Biofilm matrix proteome of a Bacillus thuringiensis wastewater isolate (strain K2) grown alone

Bacillus thuringiensis strain K2 was grown as a single-species biofilm, and its extracellular matrix was extracted with formaldehyde and sodium hydroxide, dialysed and freeze-dried before label-free proteomics. The strain comes from a study of how B. thuringiensis diversifies in biofilms alongside Pseudomonas species co-isolated from a wastewater facility. In Bacillus species the amyloid-like protein TasA is a main structural protein of the biofilm matrix, and SpoVG is a regulator linked to sporulation.

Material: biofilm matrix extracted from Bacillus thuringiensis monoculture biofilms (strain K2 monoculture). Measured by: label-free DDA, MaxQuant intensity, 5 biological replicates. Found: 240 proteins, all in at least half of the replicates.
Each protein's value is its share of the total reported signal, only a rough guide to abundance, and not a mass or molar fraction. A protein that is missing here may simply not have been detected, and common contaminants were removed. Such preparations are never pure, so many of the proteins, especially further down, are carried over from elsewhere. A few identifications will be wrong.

rank,gene_or_accession,name,amount (%)
1,CHJEDGHO_04134,DNA-binding protein HU,5.2
2,CHJEDGHO_00332,Enolase,4.9
3,CHJEDGHO_05286,Formate acetyltransferase,4.4
4,CHJEDGHO_05596,60 kDa chaperonin,4.2
5,CHJEDGHO_05847,50S ribosomal protein L7/L12,4.1
6,CHJEDGHO_04363,Major biofilm matrix component,3.7
7,CHJEDGHO_05839,Elongation factor Tu,3.5
8,CHJEDGHO_01650,Acyl carrier protein,3.2
9,CHJEDGHO_05095,Sorbitol dehydrogenase,2.2
10,CHJEDGHO_01521,Dihydrolipoyllysine-residue acetyltransferase component of pyruvate dehydrogenase complex,1.9
11,CHJEDGHO_00136,ATP synthase subunit beta,1.7
12,CHJEDGHO_00372,NADH dehydrogenase-like protein YjlD,1.6
13,CHJEDGHO_00970,Thioredoxin,1.5
14,CHJEDGHO_01037,50S ribosomal protein L21,1.5
15,CHJEDGHO_04365,Major biofilm matrix component,1.5
16,CHJEDGHO_05840,Elongation factor G,1.4
17,CHJEDGHO_01114,Aldehyde-alcohol dehydrogenase,1.4
18,CHJEDGHO_00917,50S ribosomal protein L20,1.1
19,CHJEDGHO_00328,Glyceraldehyde-3-phosphate dehydrogenase 1,1.1
20,CHJEDGHO_03678,DNA protection during starvation protein 1,0.93
21,CHJEDGHO_01519,Pyruvate dehydrogenase E1 component subunit alpha,0.89
22,CHJEDGHO_01520,Pyruvate dehydrogenase E1 component subunit beta,0.88
23,CHJEDGHO_05551,1-pyrroline-5-carboxylate dehydrogenase,0.88
24,CHJEDGHO_01957,Aconitate/2-methylaconitate hydratase,0.87
25,CHJEDGHO_04507,Major cold shock protein CspA,0.85
26,CHJEDGHO_05831,30S ribosomal protein S3,0.8
27,CHJEDGHO_01341,Peptidase T,0.78
28,CHJEDGHO_01171,Chaperone protein DnaK,0.76
29,CHJEDGHO_05915,Putative septation protein SpoVG,0.75
30,CHJEDGHO_04443,"Oligoendopeptidase F, plasmid",0.74
31,CHJEDGHO_05832,50S ribosomal protein L22,0.74
32,CHJEDGHO_01673,30S ribosomal protein S2,0.74
33,CHJEDGHO_00863,Putative universal stress protein,0.72
34,CHJEDGHO_00865,Alanine dehydrogenase,0.71
35,CHJEDGHO_01522,Dihydrolipoyl dehydrogenase,0.71
36,CHJEDGHO_05457,Alkyl hydroperoxide reductase C,0.7
37,CHJEDGHO_00553,Glucose-6-phosphate isomerase,0.67
38,CHJEDGHO_03463,Alcohol dehydrogenase,0.67
39,CHJEDGHO_00710,hypothetical protein,0.66
40,CHJEDGHO_06710,Superoxide dismutase,0.65
41,CHJEDGHO_00330,Triosephosphate isomerase,0.65
42,CHJEDGHO_01323,Leucine dehydrogenase,0.65
43,CHJEDGHO_00373,putative protein YjlC,0.63
44,CHJEDGHO_05834,50S ribosomal protein L2,0.63
45,CHJEDGHO_04148,30S ribosomal protein S1,0.6
46,CHJEDGHO_05157,Putative pyridoxal phosphate-dependent acyltransferase,0.6
47,CHJEDGHO_00134,ATP synthase subunit alpha,0.58
48,CHJEDGHO_04360,Immune inhibitor A,0.57
49,CHJEDGHO_00329,Phosphoglycerate kinase,0.55
50,CHJEDGHO_04129,Nucleoside diphosphate kinase,0.54
51,CHJEDGHO_01400,Phosphopentomutase,0.53
52,CHJEDGHO_01009,Trigger factor,0.52
53,CHJEDGHO_00135,ATP synthase gamma chain,0.5
54,CHJEDGHO_05820,30S ribosomal protein S5,0.49
55,CHJEDGHO_01387,Endonuclease YhcR,0.49
56,CHJEDGHO_05954,Pyridoxal 5-phosphate synthase subunit PdxS,0.43
57,CHJEDGHO_05836,50S ribosomal protein L4,0.42
58,CHJEDGHO_05803,30S ribosomal protein S9,0.42
59,CHJEDGHO_01467,Acetyl-CoA acetyltransferase,0.41
60,CHJEDGHO_01660,50S ribosomal protein L19,0.4
61,CHJEDGHO_00401,Neutral protease B,0.4
62,CHJEDGHO_05597,10 kDa chaperonin,0.39
63,CHJEDGHO_05827,50S ribosomal protein L14,0.38
64,CHJEDGHO_00104,putative fructose-bisphosphate aldolase,0.37
65,CHJEDGHO_05833,30S ribosomal protein S19,0.37
66,CHJEDGHO_00889,Pyruvate kinase,0.36
67,CHJEDGHO_03577,Formate--tetrahydrofolate ligase,0.36
68,CHJEDGHO_04618,Foldase protein PrsA 1,0.36
69,CHJEDGHO_04331,hypothetical protein,0.35
70,CHJEDGHO_05838,30S ribosomal protein S10,0.35
71,CHJEDGHO_05828,30S ribosomal protein S17,0.35
72,CHJEDGHO_02093,Cold shock-like protein CspD,0.34
73,CHJEDGHO_00393,DNA protection during starvation protein 2,0.34
74,CHJEDGHO_05810,DNA-directed RNA polymerase subunit alpha,0.34
75,CHJEDGHO_05458,NADH dehydrogenase,0.34
76,CHJEDGHO_05844,DNA-directed RNA polymerase subunit beta,0.33
77,CHJEDGHO_01665,Succinate--CoA ligase,0.32
78,CHJEDGHO_00711,hypothetical protein,0.3
79,CHJEDGHO_01260,putative glycine dehydrogenase (decarboxylating) subunit 1,0.29
80,CHJEDGHO_04780,hypothetical protein,0.29
81,CHJEDGHO_01602,Septum site-determining protein DivIVA,0.29
82,CHJEDGHO_01664,Succinate--CoA ligase,0.28
83,CHJEDGHO_00058,2-hydroxymuconate tautomerase,0.28
84,CHJEDGHO_05811,30S ribosomal protein S11,0.27
85,CHJEDGHO_00894,Isocitrate dehydrogenase,0.27
86,CHJEDGHO_01796,RNA-binding protein Hfq,0.26
87,CHJEDGHO_00331,"2,3-bisphosphoglycerate-independent phosphoglycerate mutase",0.26
88,CHJEDGHO_04164,Ferredoxin,0.26
89,CHJEDGHO_05809,50S ribosomal protein L17,0.25
90,CHJEDGHO_02502,hypothetical protein,0.25
91,CHJEDGHO_01401,Purine nucleoside phosphorylase 1,0.22
92,CHJEDGHO_00162,3-hydroxyacyl-[acyl-carrier-protein] dehydratase FabZ,0.22
93,CHJEDGHO_00137,ATP synthase epsilon chain,0.22
94,CHJEDGHO_02921,Cytosol non-specific dipeptidase,0.22
95,CHJEDGHO_00846,Thiol peroxidase,0.22
96,CHJEDGHO_01761,Peptidase T,0.21
97,CHJEDGHO_01676,Ribosome-recycling factor,0.21
98,CHJEDGHO_05826,50S ribosomal protein L24,0.21
99,CHJEDGHO_00968,Electron transfer flavoprotein subunit beta,0.21
100,CHJEDGHO_05956,Inosine-5-monophosphate dehydrogenase,0.2
101,CHJEDGHO_01808,Glutamine synthetase,0.2
102,CHJEDGHO_05848,50S ribosomal protein L10,0.2
103,CHJEDGHO_05829,50S ribosomal protein L29,0.2
104,CHJEDGHO_00106,"Fructose-1,6-bisphosphatase class 2",0.2
105,CHJEDGHO_00830,30S ribosomal protein S4,0.2
106,CHJEDGHO_05841,30S ribosomal protein S7,0.2
107,CHJEDGHO_01674,Elongation factor Ts,0.2
108,CHJEDGHO_03742,hypothetical protein,0.19
109,CHJEDGHO_00449,Glycine cleavage system H protein,0.19
110,CHJEDGHO_00663,Protein LiaH,0.18
111,CHJEDGHO_04329,hypothetical protein,0.18
112,CHJEDGHO_04328,3-oxoacyl-[acyl-carrier-protein] reductase FabG,0.17
113,CHJEDGHO_05845,DNA-directed RNA polymerase subunit beta,0.17
114,CHJEDGHO_01693,Polyribonucleotide nucleotidyltransferase,0.16
115,CHJEDGHO_00974,Fumarate reductase flavoprotein subunit,0.16
116,CHJEDGHO_05746,Glyoxal reductase,0.16
117,CHJEDGHO_01259,Aminomethyltransferase,0.16
118,CHJEDGHO_05837,50S ribosomal protein L3,0.15
119,CHJEDGHO_00266,Ribosome hibernation promotion factor,0.14
120,CHJEDGHO_01692,30S ribosomal protein S15,0.14
121,CHJEDGHO_04081,Carboxypeptidase 1,0.14
122,CHJEDGHO_05849,50S ribosomal protein L1,0.14
123,CHJEDGHO_01428,Peptidyl-prolyl cis-trans isomerase B,0.14
124,CHJEDGHO_00848,Acetate kinase,0.14
125,CHJEDGHO_06455,hypothetical protein,0.13
126,CHJEDGHO_00969,Electron transfer flavoprotein subunit alpha,0.13
127,CHJEDGHO_00888,ATP-dependent 6-phosphofructokinase,0.13
128,CHJEDGHO_01789,Long-chain-alcohol dehydrogenase 2,0.13
129,CHJEDGHO_05913,Ribose-phosphate pyrophosphokinase,0.13
130,CHJEDGHO_00589,Glycogen biosynthesis protein GlgD,0.12
131,CHJEDGHO_05897,Hypoxanthine-guanine phosphoribosyltransferase,0.12
132,CHJEDGHO_01327,2-oxoisovalerate dehydrogenase subunit beta,0.12
133,CHJEDGHO_01442,Phosphoenolpyruvate-protein phosphotransferase,0.12
134,CHJEDGHO_04307,hypothetical protein,0.12
135,CHJEDGHO_04454,Oligopeptide transport ATP-binding protein OppF,0.11
136,CHJEDGHO_00048,Putative heme-dependent peroxidase,0.11
137,CHJEDGHO_01793,hypothetical protein,0.11
138,CHJEDGHO_01488,5-methyltetrahydropteroyltriglutamate--homocysteine methyltransferase,0.11
139,CHJEDGHO_02705,putative malate:quinone oxidoreductase 1,0.11
140,CHJEDGHO_01303,Biotin carboxyl carrier protein of acetyl-CoA carboxylase,0.11
141,CHJEDGHO_05825,50S ribosomal protein L5,0.11
142,CHJEDGHO_01225,Transcriptional repressor PagR,0.1
143,CHJEDGHO_04791,NADP-dependent glyceraldehyde-3-phosphate dehydrogenase,0.1
144,CHJEDGHO_05099,Immune inhibitor A,0.1
145,CHJEDGHO_01515,hypothetical protein,0.1
146,CHJEDGHO_05850,50S ribosomal protein L11,0.1
147,CHJEDGHO_00457,Vegetative protein 296,0.1
148,CHJEDGHO_05823,30S ribosomal protein S8,0.099
149,CHJEDGHO_00526,Cytosol aminopeptidase,0.095
150,CHJEDGHO_01545,Pyruvate carboxylase,0.095
151,CHJEDGHO_01096,Alanine--tRNA ligase,0.092
152,CHJEDGHO_00895,Malate dehydrogenase,0.086
153,CHJEDGHO_05983,30S ribosomal protein S6,0.085
154,CHJEDGHO_05186,hypothetical protein,0.085
155,CHJEDGHO_06091,hypothetical protein,0.083
156,CHJEDGHO_01868,hypothetical protein,0.082
157,CHJEDGHO_04103,Aspartate 1-decarboxylase,0.082
158,CHJEDGHO_02676,Immune inhibitor A,0.082
159,CHJEDGHO_00049,Phosphate acetyltransferase,0.081
160,CHJEDGHO_01514,Ribonuclease J1,0.08
161,CHJEDGHO_00802,Aminopeptidase PepS,0.079
162,CHJEDGHO_01221,Glucokinase,0.079
163,CHJEDGHO_04229,Putative 2-hydroxyacid dehydrogenase,0.079
164,CHJEDGHO_03204,"Acetoin:2,6-dichlorophenolindophenol oxidoreductase subunit alpha",0.075
165,CHJEDGHO_00068,Polyamine aminopropyltransferase,0.074
166,CHJEDGHO_05830,50S ribosomal protein L16,0.073
167,CHJEDGHO_06457,Bacillolysin,0.072
168,CHJEDGHO_04489,Ornithine aminotransferase,0.07
169,CHJEDGHO_05859,Glutamate--tRNA ligase,0.069
170,CHJEDGHO_06460,hypothetical protein,0.067
171,CHJEDGHO_05893,Cysteine synthase,0.065
172,CHJEDGHO_05800,Iron-sulfur cluster carrier protein,0.064
173,CHJEDGHO_03203,"Acetoin:2,6-dichlorophenolindophenol oxidoreductase subunit beta",0.062
174,CHJEDGHO_04484,Catalase,0.06
175,CHJEDGHO_00101,CTP synthase,0.059
176,CHJEDGHO_05482,Aspartyl/glutamyl-tRNA(Asn/Gln) amidotransferase subunit B,0.057
177,CHJEDGHO_04031,Taurine--pyruvate aminotransferase,0.057
178,CHJEDGHO_00788,Thioredoxin-like protein YtpP,0.057
179,CHJEDGHO_01326,2-oxoisovalerate dehydrogenase subunit alpha,0.057
180,CHJEDGHO_04765,hypothetical protein,0.055
181,CHJEDGHO_03794,Xaa-Pro aminopeptidase,0.055
182,CHJEDGHO_03695,NH(3)-dependent NAD(+) synthetase,0.055
183,CHJEDGHO_04327,Poly(3-hydroxyalkanoate) polymerase subunit PhaC,0.054
184,CHJEDGHO_00532,Phosphoglucomutase,0.053
185,CHJEDGHO_01984,Dipeptide-binding protein DppE,0.053
186,CHJEDGHO_00081,Methionine aminopeptidase 2,0.053
187,CHJEDGHO_06242,DNA-binding protein HU,0.05
188,CHJEDGHO_01510,"2,3,4,5-tetrahydropyridine-2,6-dicarboxylate N-acetyltransferase",0.05
189,CHJEDGHO_05187,Putative formate dehydrogenase,0.048
190,CHJEDGHO_01396,Ferric uptake regulation protein,0.048
191,CHJEDGHO_01010,ATP-dependent Clp protease ATP-binding subunit ClpX,0.048
192,CHJEDGHO_05990,Adenylosuccinate synthetase,0.047
193,CHJEDGHO_00315,ATP-dependent Clp protease proteolytic subunit,0.047
194,CHJEDGHO_01699,Aspartate-semialdehyde dehydrogenase,0.046
195,CHJEDGHO_00875,hypothetical protein,0.046
196,CHJEDGHO_00778,Putative dipeptidase,0.046
197,CHJEDGHO_03940,hypothetical protein,0.045
198,CHJEDGHO_03368,DNA-binding protein HU 1,0.044
199,CHJEDGHO_06608,hypothetical protein,0.044
200,CHJEDGHO_01328,Dihydrolipoyllysine-residue acetyltransferase component of pyruvate dehydrogenase complex,0.044
201,CHJEDGHO_01402,Pyrimidine-nucleoside phosphorylase,0.044
202,CHJEDGHO_00122,PTS system glucose-specific EIIA component,0.043
203,CHJEDGHO_01075,Adenine phosphoribosyltransferase,0.042
204,CHJEDGHO_01261,putative glycine dehydrogenase (decarboxylating) subunit 2,0.042
205,CHJEDGHO_00308,Thioredoxin reductase,0.041
206,CHJEDGHO_04602,hypothetical protein,0.041
207,CHJEDGHO_01307,Bifunctional protein FolD protein,0.039
208,CHJEDGHO_05944,Nucleoid-associated protein,0.038
209,CHJEDGHO_00900,DNA polymerase I,0.038
210,CHJEDGHO_04220,Sulfite reductase [ferredoxin],0.037
211,CHJEDGHO_04634,hypothetical protein,0.037
212,CHJEDGHO_05779,Phosphoglucosamine mutase,0.033
213,CHJEDGHO_00744,Leucine--tRNA ligase,0.033
214,CHJEDGHO_02848,Manganese-dependent inorganic pyrophosphatase,0.033
215,CHJEDGHO_01687,Translation initiation factor IF-2,0.032
216,CHJEDGHO_01702,Ribonuclease J2,0.031
217,CHJEDGHO_04655,hypothetical protein,0.03
218,CHJEDGHO_00588,Glucose-1-phosphate adenylyltransferase,0.03
219,CHJEDGHO_03800,Deoxyribose-phosphate aldolase,0.029
220,CHJEDGHO_00133,ATP synthase subunit delta,0.029
221,CHJEDGHO_03962,hypothetical protein,0.028
222,CHJEDGHO_04846,hypothetical protein,0.028
223,CHJEDGHO_05963,DNA gyrase subunit A,0.027
224,CHJEDGHO_04382,Dihydrolipoyllysine-residue succinyltransferase component of 2-oxoglutarate dehydrogenase complex,0.027
225,CHJEDGHO_04458,Dipeptide-binding protein DppE,0.025
226,CHJEDGHO_04455,Oligopeptide transport ATP-binding protein OppD,0.025
227,CHJEDGHO_00376,putative oxidoreductase YtbE,0.024
228,CHJEDGHO_04133,GTP cyclohydrolase 1,0.023
229,CHJEDGHO_00893,Citrate synthase 2,0.023
230,CHJEDGHO_00673,Carbon disulfide hydrolase,0.022
231,CHJEDGHO_05822,50S ribosomal protein L6,0.022
232,CHJEDGHO_00537,Glycine--tRNA ligase,0.02
233,CHJEDGHO_05483,Glutamyl-tRNA(Gln) amidotransferase subunit A,0.019
234,CHJEDGHO_01322,Phosphate acetyltransferase,0.019
235,CHJEDGHO_00967,putative enoyl-CoA hydratase,0.018
236,CHJEDGHO_06173,Lipoprotein E,0.016
237,CHJEDGHO_04452,Dipeptide-binding protein DppE,0.014
238,CHJEDGHO_00874,putative peptidase,0.012
239,CHJEDGHO_00127,Uracil phosphoribosyltransferase,0.0057
240,CHJEDGHO_05331,General stress protein 16U,0.0051

Two proteins annotated as the major biofilm matrix component (the TasA family) rank among the most abundant, and SpoVG is also detected. Much of the list consists of cytoplasmic proteins such as the nucleoid protein HU, enolase, GroEL, EF-Tu and ribosomal proteins. These are commonly found in biofilm matrix, through cell lysis or release, so the extract is not purely extracellular.